# Rps18l3, Small ribosomal subunit protein uS13 in Rattus norvegicus

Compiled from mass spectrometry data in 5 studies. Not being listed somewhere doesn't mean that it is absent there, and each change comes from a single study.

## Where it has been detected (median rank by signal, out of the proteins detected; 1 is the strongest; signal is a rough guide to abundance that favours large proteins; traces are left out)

- cerebral cortex: no. 270 of 3900 (1 study)
- bone marrow mesenchymal stromal cells: no. 380 of 7300 (1 study)
- spinal cord: no. 1300 of 6900 (2 studies, 910 to 1600)

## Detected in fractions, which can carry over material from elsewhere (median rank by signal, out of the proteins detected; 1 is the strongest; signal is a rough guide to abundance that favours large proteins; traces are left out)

- liver, microsomes: no. 190 of 5400 (1 study)